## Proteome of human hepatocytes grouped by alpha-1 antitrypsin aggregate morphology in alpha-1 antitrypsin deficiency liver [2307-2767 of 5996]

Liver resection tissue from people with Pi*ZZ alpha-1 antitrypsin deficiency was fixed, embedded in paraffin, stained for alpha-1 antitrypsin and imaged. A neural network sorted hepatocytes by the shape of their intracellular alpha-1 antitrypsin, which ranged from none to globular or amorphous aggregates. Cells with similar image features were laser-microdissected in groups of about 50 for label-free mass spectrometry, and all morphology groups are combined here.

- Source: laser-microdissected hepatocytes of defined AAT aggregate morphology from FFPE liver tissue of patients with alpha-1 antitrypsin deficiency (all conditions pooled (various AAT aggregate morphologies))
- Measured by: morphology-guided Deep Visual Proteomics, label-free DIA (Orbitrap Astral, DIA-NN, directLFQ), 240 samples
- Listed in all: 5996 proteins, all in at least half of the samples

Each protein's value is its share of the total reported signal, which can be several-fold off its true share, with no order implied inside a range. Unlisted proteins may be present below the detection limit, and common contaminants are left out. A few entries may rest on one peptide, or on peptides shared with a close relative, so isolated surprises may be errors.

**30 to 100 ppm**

| Gene | Protein |
| --- | --- |
| ACOT12 | Acetyl-coenzyme A thioesterase |
| ALPL | Alkaline phosphatase, tissue-nonspecific isozyme |
| ANO10 | Anoctamin-10 |
| ATG7 | Ubiquitin-like modifier-activating enzyme ATG7 |
| ATP5MJ | ATP synthase F(0) complex subunit j, mitochondrial |
| BCAM | Basal cell adhesion molecule |
| CLCC1 | Chloride channel CLIC-like protein 1 |
| COPG2 | Coatomer subunit gamma-2 |
| CPSF6 | Cleavage and polyadenylation specificity factor subunit 6 |
| CTPS2 | CTP synthase 2 |
| CYP4F11 | Cytochrome P450 4F11 |
| DDAH2 | Putative hydrolase DDAH2 |
| DDX18 | ATP-dependent RNA helicase DDX18 |
| DHRS3 | Short-chain dehydrogenase/reductase 3 |
| EDF1 | Endothelial differentiation-related factor 1 |
| EFL1 | Elongation factor-like GTPase 1 |
| EHBP1 | EH domain-binding protein 1 |
| EI24 | Etoposide-induced protein 2.4 homolog |
| EML3 | Echinoderm microtubule-associated protein-like 3 |
| GFM2 | Ribosome-releasing factor 2, mitochondrial |
| GMPR2 | GMP reductase 2 |
| GNPDA1 | Glucosamine-6-phosphate deaminase 1 |
| GNPNAT1 | Glucosamine 6-phosphate N-acetyltransferase |
| GPR89A/GPR89B | Golgi pH regulator A |
| IGLL5 | Immunoglobulin lambda-like polypeptide 5 |
| ITGA6 | Integrin alpha-6 |
| MAL2 | Protein MAL2 |
| MFN2 | Mitofusin-2 |
| MRPL13 | Large ribosomal subunit protein uL13m |
| MRPS2 | Small ribosomal subunit protein uS2m |
| MYO7A | Unconventional myosin-VIIa |
| NDUFS5 | NADH dehydrogenase [ubiquinone] iron-sulfur protein 5 |
| NUMB | Protein numb homolog |
| OAS2 | 2'-5'-oligoadenylate synthase 2 |
| PALLD | Palladin |
| PDPR | Pyruvate dehydrogenase phosphatase regulatory subunit, mitochondrial |
| PEX19 | Peroxisomal biogenesis factor 19 |
| PRPF4 | U4/U6 small nuclear ribonucleoprotein Prp4 |
| PRPF6 | Pre-mRNA-processing factor 6 |
| PXMP4 | Peroxisomal membrane protein 4 |
| RAB12 | Ras-related protein Rab-12 |
| RAP1A | Ras-related protein Rap-1A |
| RHOT1 | Mitochondrial Rho GTPase 1 |
| RNASET2 | Ribonuclease T2 |
| RPL19 | Large ribosomal subunit protein eL19 |
| SNRPD1 | Small nuclear ribonucleoprotein Sm D1 |
| SNTB2 | Beta-2-syntrophin |
| SNX27 | Sorting nexin-27 |
| SUGCT | Succinyl-CoA:glutarate CoA-transferase |
| SUMO1 | Small ubiquitin-related modifier 1 |
| TANGO2 | Transport and Golgi organization protein 2 homolog |
| TBXAS1 | Thromboxane-A synthase |
| TMEM167A | Protein kish-A |
| TRAPPC4 | Trafficking protein particle complex subunit 4 |
| UBE2L6 | Ubiquitin/ISG15-conjugating enzyme E2 L6 |
| UBE3A | Ubiquitin-protein ligase E3A |
| VPS16 | Vacuolar protein sorting-associated protein 16 homolog |
| WFS1 | Wolframin |
| WNK1 | Serine/threonine-protein kinase WNK1 |

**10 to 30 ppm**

| Gene | Protein |
| --- | --- |
| ABCB6 | ATP-binding cassette sub-family B member 6 |
| ABCF3 | ATP-binding cassette sub-family F member 3 |
| ABHD6 | Monoacylglycerol lipase ABHD6 |
| ABI1 | Abl interactor 1 |
| ACTR10 | Actin-related protein 10 |
| ACTR1B | Beta-centractin |
| ACYP2 | Acylphosphatase-2 |
| ADD3 | Gamma-adducin |
| AEBP1 | Adipocyte enhancer-binding protein 1 |
| AGFG1 | Arf-GAP domain and FG repeat-containing protein 1 |
| AGK | Acylglycerol kinase, mitochondrial |
| ALDH1L2 | Mitochondrial 10-formyltetrahydrofolate dehydrogenase |
| ALG11 | GDP-Man:Man(3)GlcNAc(2)-PP-Dol alpha-1,2-mannosyltransferase |
| AMBP | Protein AMBP |
| ANGPTL3 | Angiopoietin-related protein 3 |
| ANKHD1 | Ankyrin repeat and KH domain-containing protein 1 |
| ANXA13 | Annexin A13 |
| ANXA3 | Annexin A3 |
| AP3M1 | AP-3 complex subunit mu-1 |
| APBB1IP | Amyloid beta A4 precursor protein-binding family B member 1-interacting protein |
| APOC1 | Apolipoprotein C-I |
| APOH | Beta-2-glycoprotein 1 |
| ARF5 | ADP-ribosylation factor 5 |
| ARHGEF7 | Rho guanine nucleotide exchange factor 7 |
| ARL3 | ADP-ribosylation factor-like protein 3 |
| ARMC1 | Armadillo repeat-containing protein 1 |
| ARMC10 | Armadillo repeat-containing protein 10 |
| ARMCX3 | Armadillo repeat-containing X-linked protein 3 |
| ARPC1A | Actin-related protein 2/3 complex subunit 1A |
| AS3MT | Arsenite methyltransferase |
| ASPSCR1 | Tether containing UBX domain for GLUT4 |
| ATG2A | Autophagy-related protein 2 homolog A |
| ATP11C | Phospholipid-transporting ATPase IG |
| ATP6V1C1 | V-type proton ATPase subunit C 1 |
| ATP6V1F | V-type proton ATPase subunit F |
| AUP1 | Lipid droplet-regulating VLDL assembly factor AUP1 |
| BAG2 | BAG family molecular chaperone regulator 2 |
| BAIAP2 | BAR/IMD domain-containing adapter protein 2 |
| BASP1 | Brain acid soluble protein 1 |
| BBOX1 | Gamma-butyrobetaine dioxygenase |
| BIN1 | Myc box-dependent-interacting protein 1 |
| C1QB | Complement C1q subcomponent subunit B |
| C1QC | Complement C1q subcomponent subunit C |
| C2 | Complement C2 |
| C8A | Complement component C8 alpha chain |
| CAP2 | Adenylyl cyclase-associated protein 2 |
| CAPG | Macrophage-capping protein |
| CAPZA2 | F-actin-capping protein subunit alpha-2 |
| CASP1 | Caspase-1 |
| CASP8 | Caspase-8 |
| CCDC124 | Coiled-coil domain-containing protein 124 |
| CD14 | Monocyte differentiation antigen CD14 |
| CDK11B | Cyclin-dependent kinase 11B |
| CDKN2AIP | CDKN2A-interacting protein |
| CEPT1 | Choline/ethanolaminephosphotransferase 1 |
| CERS2 | Ceramide synthase 2 |
| CES1P1 | Putative inactive carboxylesterase 4 |
| CHCHD2P9/CHCHD2 | Putative coiled-coil-helix-coiled-coil-helix domain-containing protein CHCHD2P9, mitochondrial |
| CHMP4B | Charged multivesicular body protein 4b |
| CHP1 | Calcineurin B homologous protein 1 |
| CIAO3 | Cytosolic iron-sulfur assembly component 3 |
| CLNS1A | Methylosome subunit pICln |
| COMMD3 | COMM domain-containing protein 3 |
| COMMD5 | COMM domain-containing protein 5 |
| COPS3 | COP9 signalosome complex subunit 3 |
| COPS7A | COP9 signalosome complex subunit 7a |
| COPS8 | COP9 signalosome complex subunit 8 |
| CPB2 | Carboxypeptidase B2 |
| CRIP2 | Cysteine-rich protein 2 |
| CROCC | Rootletin |
| CROT | Peroxisomal carnitine O-octanoyltransferase |
| CSTF2 | Cleavage stimulation factor subunit 2 |
| CTSG | Cathepsin G |
| CTSH | Pro-cathepsin H |
| CYP2J2 | Cytochrome P450 2J2 |
| CYP39A1 | 24-hydroxycholesterol 7-alpha-hydroxylase |
| CZIB | CXXC motif containing zinc binding protein |
| DAG1 | Dystroglycan 1 |
| DCAKD | Dephospho-CoA kinase domain-containing protein |
| DCTN3 | Dynactin subunit 3 |
| DDO | D-aspartate oxidase |
| DDX60 | Probable ATP-dependent RNA helicase DDX60 |
| DENR | Density-regulated protein |
| DHX29 | ATP-dependent RNA helicase DHX29 |
| DIAPH2 | Protein diaphanous homolog 2 |
| DIDO1 | Death-inducer obliterator 1 |
| DIO1 | Type I iodothyronine deiodinase |
| DIP2B | Disco-interacting protein 2 homolog B |
| DIS3 | Exosome complex exonuclease RRP44 |
| DNAJC10 | DnaJ homolog subfamily C member 10 |
| DNM3 | Dynamin-3 |
| DOCK1 | Dedicator of cytokinesis protein 1 |
| DOLPP1 | Dolichyldiphosphatase 1 |
| DPM3 | Dolichol-phosphate mannosyltransferase subunit 3 |
| DSG2 | Desmoglein-2 |
| DTNA | Dystrobrevin alpha |
| DYNLL1 | Dynein light chain 1, cytoplasmic |
| EDEM3 | ER degradation-enhancing alpha-mannosidase-like protein 3 |
| EEFSEC | Selenocysteine-specific elongation factor |
| EGLN1 | Egl nine homolog 1 |
| EHD3 | EH domain-containing protein 3 |
| EIF2A | Eukaryotic translation initiation factor 2A |
| ELOB | Elongin-B |
| EMC2 | ER membrane protein complex subunit 2 |
| ENDOD1 | Endonuclease domain-containing 1 protein |
| ENOSF1 | Mitochondrial enolase superfamily member 1 |
| EPB41L5 | Band 4.1-like protein 5 |
| ERC1 | ELKS/Rab6-interacting/CAST family member 1 |
| ERG28 | Ergosterol biosynthetic protein 28 homolog |
| ERGIC3 | Endoplasmic reticulum-Golgi intermediate compartment protein 3 |
| ERO1B | ERO1-like protein beta |
| ESRP2 | Epithelial splicing regulatory protein 2 |
| ESRRB | Steroid hormone receptor ERR2 |
| ESYT2 | Extended synaptotagmin-2 |
| ETFRF1 | Electron transfer flavoprotein regulatory factor 1 |
| ETNPPL | Ethanolamine-phosphate phospho-lyase |
| EXOC3 | Exocyst complex component 3 |
| EXOSC2 | Exosome complex component RRP4 |
| FAM3C | Protein FAM3C |
| FAM83H | Protein FAM83H |
| FAT1 | Protocadherin Fat 1 |
| FBLN5 | Fibulin-5 |
| FBXO22 | F-box only protein 22 |
| FNDC3A | Fibronectin type-III domain-containing protein 3A |
| FOCAD | Focadhesin |
| FXN | Frataxin, mitochondrial |
| FXR1 | RNA-binding protein FXR1 |
| GALK2 | N-acetylgalactosamine kinase |
| GATC | Glutamyl-tRNA(Gln) amidotransferase subunit C, mitochondrial |
| GBA3 | Cytosolic beta-glucosidase |
| GCA | Grancalcin |
| GIMAP4 | GTPase IMAP family member 4 |
| GIPC2 | PDZ domain-containing protein GIPC2 |
| GNAO1 | Guanine nucleotide-binding protein G(o) subunit alpha |
| GNL1 | Guanine nucleotide-binding protein-like 1 |
| GNPAT | Dihydroxyacetone phosphate acyltransferase |
| GOLGA1 | Golgin subfamily A member 1 |
| GOLGA3 | Golgin subfamily A member 3 |
| GOLIM4 | Golgi integral membrane protein 4 |
| GPAA1 | GPI-anchor transamidase component GPAA1 |
| GTPBP4 | GTP-binding protein 4 |
| GYG1 | Glycogenin-1 |
| H1-10 | Histone H1.10 |
| HAO2 | 2-Hydroxyacid oxidase 2 |
| HDAC2 | Histone deacetylase 2 |
| HEATR1 | HEAT repeat-containing protein 1 |
| HECTD3 | E3 ubiquitin-protein ligase HECTD3 |
| HGS | Hepatocyte growth factor-regulated tyrosine kinase substrate |
| HIP1 | Huntingtin-interacting protein 1 |
| HK3 | Hexokinase-3 |
| HLA-DRB1 | HLA class II histocompatibility antigen, DRB1 beta chain |
| HMGB3 | High mobility group protein B3 |
| HNRNPH2 | Heterogeneous nuclear ribonucleoprotein H2 |
| HSCB | Iron-sulfur cluster co-chaperone protein HscB |
| IDH3G | Isocitrate dehydrogenase [NAD] subunit gamma, mitochondrial |
| IFIT1 | Antiviral innate immune response effector IFIT1 |
| IGSF8 | Immunoglobulin superfamily member 8 |
| INPP1 | Inositol polyphosphate 1-phosphatase |
| INSR | Insulin receptor |
| IPO9 | Importin-9 |
| ISG15 | Ubiquitin-like protein ISG15 |
| IYD | Iodotyrosine deiodinase 1 |
| JCHAIN | Immunoglobulin J chain |
| KDELR2 | ER lumen protein-retaining receptor 2 |
| L3HYPDH | Trans-3-hydroxy-L-proline dehydratase |
| LARP7 | La-related protein 7 |
| LEMD2 | LEM domain-containing protein 2 |
| LETMD1 | LETM1 domain-containing protein 1 |
| LGALS8 | Galectin-8 |
| LGMN | Legumain |
| LIN7A | Protein lin-7 homolog A |
| LMF2 | Lipase maturation factor 2 |
| LRG1 | Leucine-rich alpha-2-glycoprotein |
| MACROH2A2 | Core histone macro-H2A.2 |
| MAGOHB | Protein mago nashi homolog 2 |
| MAN1A1 | Mannosyl-oligosaccharide 1,2-alpha-mannosidase IA |
| MAP1S | Microtubule-associated protein 1S |
| MAP2K3 | Dual specificity mitogen-activated protein kinase kinase 3 |
| MAP7 | Ensconsin |
| MARS2 | Methionine--tRNA ligase, mitochondrial |
| MASP2 | Mannan-binding lectin serine protease 2 |
| MAT2A | S-adenosylmethionine synthase isoform type-2 |
| MAVS | Mitochondrial antiviral-signaling protein |
| MCM2 | DNA replication licensing factor MCM2 |
| MFF | Mitochondrial fission factor |
| MMS19 | MMS19 nucleotide excision repair protein homolog |
| MON2 | Protein MON2 homolog |
| MPRIP | Myosin phosphatase Rho-interacting protein |
| MRPL21 | Large ribosomal subunit protein bL21m |
| MRPL22 | Large ribosomal subunit protein uL22m |
| MRPL24 | Large ribosomal subunit protein uL24m |
| MRPL38 | Large ribosomal subunit protein mL38 |
| MRPL41 | Large ribosomal subunit protein mL41 |
| MRPL49 | Large ribosomal subunit protein mL49 |
| MRPS10 | Small ribosomal subunit protein uS10m |
| MRPS15 | Small ribosomal subunit protein uS15m |
| MRPS22 | Small ribosomal subunit protein mS22 |
| MRPS26 | Small ribosomal subunit protein mS26 |
| MRPS9 | Small ribosomal subunit protein uS9m |
| MSH2 | DNA mismatch repair protein Msh2 |
| MT-CO1 | Cytochrome c oxidase subunit 1 |
| MT-ND1 | NADH-ubiquinone oxidoreductase chain 1 |
| MTIF2 | Translation initiation factor IF-2, mitochondrial |
| MTM1 | Myotubularin |
| MTO1 | 5-taurinomethyluridine-[tRNA] synthase subunit MTO1, mitochondrial |
| MTPN | Myotrophin |
| MTX1 | Metaxin-1 |
| MX1 | Interferon-induced GTP-binding protein Mx1 |
| NASP | Nuclear autoantigenic sperm protein |
| NAT2 | Arylamine N-acetyltransferase 2 |
| NCF2 | Neutrophil cytosol factor 2 |
| NCK1 | SH2/SH3 adapter protein NCK1 |
| NCSTN | Nicastrin |
| NDUFAF2 | NADH dehydrogenase [ubiquinone] 1 alpha subcomplex assembly factor 2 |
| NDUFAF4 | NADH dehydrogenase [ubiquinone] 1 alpha subcomplex assembly factor 4 |
| NDUFB11 | NADH dehydrogenase [ubiquinone] 1 beta subcomplex subunit 11, mitochondrial |
| NDUFB6 | NADH dehydrogenase [ubiquinone] 1 beta subcomplex subunit 6 |
| NDUFC2 | NADH dehydrogenase [ubiquinone] 1 subunit C2 |
| NECAP2 | Adaptin ear-binding coat-associated protein 2 |
| NEDD4 | E3 ubiquitin-protein ligase NEDD4 |
| NEDD4L | E3 ubiquitin-protein ligase NEDD4-like |
| NES | Nestin |
| NGEF | Ephexin-1 |
| NIF3L1 | NIF3-like protein 1 |
| NOC2L | Nucleolar complex protein 2 homolog |
| NOLC1 | Nucleolar and coiled-body phosphoprotein 1 |
| NPEPL1 | Probable aminopeptidase NPEPL1 |
| NSUN6 | tRNA (cytosine(72)-C(5))-methyltransferase NSUN6 |
| NT5DC1 | 5'-nucleotidase domain-containing protein 1 |
| NT5E | 5'-nucleotidase |
| NUBP2 | Cytosolic Fe-S cluster assembly factor NUBP2 |
| NUBPL | Iron-sulfur cluster transfer protein NUBPL |
| NUDT21 | Cleavage and polyadenylation specificity factor subunit 5 |
| NUDT6 | Nucleoside diphosphate-linked moiety X motif 6 |
| NUP160 | Nuclear pore complex protein Nup160 |
| NUP88 | Nuclear pore complex protein Nup88 |
| OAS3 | 2'-5'-oligoadenylate synthase 3 |
| OCIAD2 | OCIA domain-containing protein 2 |
| OCLN | Occludin |
| OGA | Protein O-GlcNAcase |
| OGFOD3 | 2-oxoglutarate and iron-dependent oxygenase domain-containing protein 3 |
| OXA1L | Mitochondrial inner membrane protein OXA1L |
| PAIP1 | Polyadenylate-binding protein-interacting protein 1 |
| PALM2AKAP2 | PALM2-AKAP2 fusion protein |
| PDCD11 | Protein RRP5 homolog |
| PDF | Peptide deformylase, mitochondrial |
| PDHX | Pyruvate dehydrogenase protein X component, mitochondrial |
| PDK1 | [Pyruvate dehydrogenase (acetyl-transferring)] kinase isozyme 1, mitochondrial |
| PEX1 | Peroxisomal ATPase PEX1 |
| PFDN6 | Prefoldin subunit 6 |
| PFKP | ATP-dependent 6-phosphofructokinase, platelet type |
| PGGT1B | Geranylgeranyl transferase type-1 subunit beta |
| PHLDB2 | Pleckstrin homology-like domain family B member 2 |
| PI4KA | Phosphatidylinositol 4-kinase alpha |
| PIN4 | Peptidyl-prolyl cis-trans isomerase NIMA-interacting 4 |
| PIP4K2C | Phosphatidylinositol 5-phosphate 4-kinase type-2 gamma |
| PKP4 | Plakophilin-4 |
| PLBD1 | Phospholipase B-like 1 |
| PLOD1 | Procollagen-lysine,2-oxoglutarate 5-dioxygenase 1 |
| PLOD3 | Multifunctional procollagen lysine hydroxylase and glycosyltransferase LH3 |
| POF1B | Protein POF1B |
| POFUT2 | GDP-fucose protein O-fucosyltransferase 2 |
| POLG2 | DNA polymerase subunit gamma-2 |
| POLR2B | DNA-directed RNA polymerase II subunit RPB2 |
| PPID | Peptidyl-prolyl cis-trans isomerase D |
| PPM1G | Protein phosphatase 1G |
| PPME1 | Protein phosphatase methylesterase 1 |
| PPOX | Protoporphyrinogen oxidase |
| PPP1R12A | Protein phosphatase 1 regulatory subunit 12A |
| PPP5C | Serine/threonine-protein phosphatase 5 |
| PRKCA | Protein kinase C alpha type |
| PRMT1 | Protein arginine N-methyltransferase 1 |
| PROS1 | Vitamin K-dependent protein S |
| PRPF3 | U4/U6 small nuclear ribonucleoprotein Prp3 |
| PRPF31 | U4/U6 small nuclear ribonucleoprotein Prp31 |
| PRPF40A | Pre-mRNA-processing factor 40 homolog A |
| PRPS1 | Ribose-phosphate pyrophosphokinase 1 |
| PRTN3 | Myeloblastin |
| PSMD10 | 26S proteasome non-ATPase regulatory subunit 10 |
| PSMD9 | 26S proteasome non-ATPase regulatory subunit 9 |
| PSMF1 | Proteasome inhibitor PI31 subunit |
| PSPC1 | Paraspeckle component 1 |
| PTGIS | Prostacyclin synthase |
| PTGR3 | Prostaglandin reductase 3 |
| PTP4A1 | Protein tyrosine phosphatase type IVA 1 |
| PTPN1 | Tyrosine-protein phosphatase non-receptor type 1 |
| PTRH2 | Peptidyl-tRNA hydrolase 2, mitochondrial |
| QKI | KH domain-containing RNA-binding protein QKI |
| RAB5B | Ras-related protein Rab-5B |
| RABL3 | Rab-like protein 3 |
| RAI14 | Ankycorbin |
| RANBP1 | Ran-specific GTPase-activating protein |
| RANBP3 | Ran-binding protein 3 |
| RAP1GDS1 | Rap1 GTPase-GDP dissociation stimulator 1 |
| RARS2 | Probable arginine--tRNA ligase, mitochondrial |
| RBM10 | RNA-binding protein 10 |
| RBM15 | RNA-binding protein 15 |
| RBM4 | RNA-binding protein 4 |
| RBM8A | RNA-binding protein 8A |
| RDH14 | Retinol dehydrogenase 14 |
| RECQL | ATP-dependent DNA helicase Q1 |
| RETREG3 | Reticulophagy regulator 3 |
| RHOA | Transforming protein RhoA |
| RHOT2 | Mitochondrial Rho GTPase 2 |
| RIC8A | Chaperone Ric-8A |
| RIGI | Antiviral innate immune response receptor RIG-I |
| RPRD2 | Regulation of nuclear pre-mRNA domain-containing protein 2 |
| RPS26 | Small ribosomal subunit protein eS26 |
| RPS4Y1 | Small ribosomal subunit protein eS4, Y isoform 1 |
| RRM2B | Ribonucleoside-diphosphate reductase subunit M2 B |
| RRP12 | RRP12-like protein |
| RTN4IP1 | NAD(P)H oxidoreductase RTN4IP1, mitochondrial |
| RUFY1 | RUN and FYVE domain-containing protein 1 |
| SAE1 | SUMO-activating enzyme subunit 1 |
| SCD | Stearoyl-CoA desaturase |
| SCO1 | Protein SCO1 homolog, mitochondrial |
| SDF2L1 | Stromal cell-derived factor 2-like protein 1 |
| SEC13 | Protein SEC13 homolog |
| SEC16B | Protein transport protein Sec16B |
| SEPHS1 | Selenide, water dikinase 1 |
| SERPINA5 | Plasma serine protease inhibitor |
| SERPINA7 | Thyroxine-binding globulin |
| SERPINF2 | Alpha-2-antiplasmin |
| SF1 | Splicing factor 1 |
| SGSH | N-sulphoglucosamine sulphohydrolase |
| SH3KBP1 | SH3 domain-containing kinase-binding protein 1 |
| SHFL | Shiftless antiviral inhibitor of ribosomal frameshifting protein |
| SHROOM3 | Protein Shroom3 |
| SKP1 | S-phase kinase-associated protein 1 |
| SLC22A7 | Solute carrier family 22 member 7 |
| SLC25A16 | Solute carrier family 25 member 16 |
| SLC25A22 | Mitochondrial glutamate carrier 1 |
| SLC27A3 | Long-chain fatty acid transport protein 3 |
| SLC30A1 | Proton-coupled zinc antiporter SLC30A1 |
| SLC39A11 | Zinc transporter ZIP11 |
| SLC39A14 | Metal cation symporter ZIP14 |
| SMPDL3A | Cyclic GMP-AMP phosphodiesterase SMPDL3A |
| SNAP23 | Synaptosomal-associated protein 23 |
| SPCS1 | Signal peptidase complex subunit 1 |
| SPCS3 | Signal peptidase complex subunit 3 |
| SPTA1 | Spectrin alpha chain, erythrocytic 1 |
| SRCIN1 | SRC kinase signaling inhibitor 1 |
| SRSF5 | Serine/arginine-rich splicing factor 5 |
| SSH3 | Protein phosphatase Slingshot homolog 3 |
| SSR3 | Translocon-associated protein subunit gamma |
| ST6GAL1 | Beta-galactoside alpha-2,6-sialyltransferase 1 |
| STAM2 | Signal transducing adapter molecule 2 |
| STK24 | Serine/threonine-protein kinase 24 |
| STX12 | Syntaxin-12 |
| STX7 | Syntaxin-7 |
| STX8 | Syntaxin-8 |
| SUPT6H | Transcription elongation factor SPT6 |
| SYNE3 | Nesprin-3 |
| SYNPO | Synaptopodin |
| TAPBPL | Tapasin-related protein |
| TAPT1 | Transmembrane anterior posterior transformation protein 1 homolog |
| TBCE | Tubulin-specific chaperone E |
| TBCEL | Tubulin-specific chaperone cofactor E-like protein |
| TCAF1 | TRPM8 channel-associated factor 1 |
| TCEA1 | Transcription elongation factor A protein 1 |
| TCIRG1 | V-type proton ATPase 116 kDa subunit a 3 |
| TEX264 | Testis-expressed protein 264 |
| THOC2 | THO complex subunit 2 |
| THUMPD1 | THUMP domain-containing protein 1 |
| TINAGL1 | Tubulointerstitial nephritis antigen-like |
| TIPRL | TIP41-like protein |
| TJP3 | Tight junction protein ZO-3 |
| TM7SF2 | Delta(14)-sterol reductase TM7SF2 |
| TM9SF4 | Transmembrane 9 superfamily member 4 |
| TMCO1 | Calcium load-activated calcium channel |
| TMEM135 | Transmembrane protein 135 |
| TMEM192 | Transmembrane protein 192 |
| TNFAIP2 | Tumor necrosis factor alpha-induced protein 2 |
| TNS3 | Tensin-3 |
| TOM1L1 | TOM1-like protein 1 |
| TOMM20 | Mitochondrial import receptor subunit TOM20 homolog |
| TOMM6 | Mitochondrial import receptor subunit TOM6 homolog |
| TOP1 | DNA topoisomerase 1 |
| TOP2B | DNA topoisomerase 2-beta |
| TOR1AIP2 | Torsin-1A-interacting protein 2 |
| TPD52L1 | Tumor protein D53 |
| TRADD | Tumor necrosis factor receptor type 1-associated DEATH domain protein |
| TRIM26 | Tripartite motif-containing protein 26 |
| TRIP12 | E3 ubiquitin-protein ligase TRIP12 |
| TTC1 | Tetratricopeptide repeat protein 1 |
| TWF2 | Twinfilin-2 |
| TXN2 | Thioredoxin, mitochondrial |
| U2AF1 | Splicing factor U2AF 35 kDa subunit |
| UBA5 | Ubiquitin-like modifier-activating enzyme 5 |
| UBE3C | Ubiquitin-protein ligase E3C |
| VKORC1L1 | Vitamin K epoxide reductase complex subunit 1-like protein 1 |
| VNN1 | Pantetheinase |
| VPS26B | Vacuolar protein sorting-associated protein 26B |
| VPS51 | Vacuolar protein sorting-associated protein 51 homolog |
| VPS52 | Vacuolar protein sorting-associated protein 52 homolog |
| VSNL1 | Visinin-like protein 1 |
| VTI1B | Vesicle transport through interaction with t-SNAREs homolog 1B |
| WDR44 | WD repeat-containing protein 44 |
| WDR91 | WD repeat-containing protein 91 |
| YES1 | Tyrosine-protein kinase Yes |
| YLPM1 | YLP motif-containing protein 1 |
| ZFYVE19 | Abscission/NoCut checkpoint regulator |